== Kinase engagement by 10 µM dasatinib in human MV4-11 leukaemia cells, measured by probe competition ==

MV4-11 acute myeloid leukaemia cells were pretreated with a high dose of dasatinib or with vehicle. A cocktail of lysine-reactive covalent kinase probes (XO44, ALX005, ALX011) was then added to the living cells, and labelled proteins were clicked to biotin, enriched on streptavidin and quantified. Dasatinib binds the ATP pocket of ABL and SRC-family kinases, so any kinase it occupies is protected from the probe and recovered less.

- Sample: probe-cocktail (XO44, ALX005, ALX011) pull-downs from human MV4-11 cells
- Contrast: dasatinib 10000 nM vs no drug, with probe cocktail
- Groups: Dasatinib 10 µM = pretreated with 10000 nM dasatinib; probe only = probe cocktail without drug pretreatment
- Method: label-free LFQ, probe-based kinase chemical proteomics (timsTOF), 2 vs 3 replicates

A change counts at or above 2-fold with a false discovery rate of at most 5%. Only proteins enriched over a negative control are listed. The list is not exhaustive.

Of 184 proteins compared, none was higher and 5 lower in “Dasatinib 10 µM” than in “probe only”.

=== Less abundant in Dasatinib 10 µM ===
Tyrosine-protein kinase ABL2 (ABL2): 40×, q=2e-07; Tyrosine-protein kinase Fyn (FYN): 16×, q=1e-06; Mitogen-activated protein kinase kinase kinase 4 (MAP3K4): 7.7×, q=3e-07; Serine/threonine-protein kinase 36 (STK36): 5.3×, q=1e-06; Ephrin type-B receptor 4 (EPHB4): 4.4×, q=1e-06.

ABL2 and FYN are classic dasatinib targets and show the strongest competition. EPHB4, also a known target, is competed less than MAP3K4 and STK36. MAP3K4 and STK36 are also competed at this high concentration, which may point to off-target binding. Reduced recovery reflects occupancy of the ATP site, not a change in protein amount.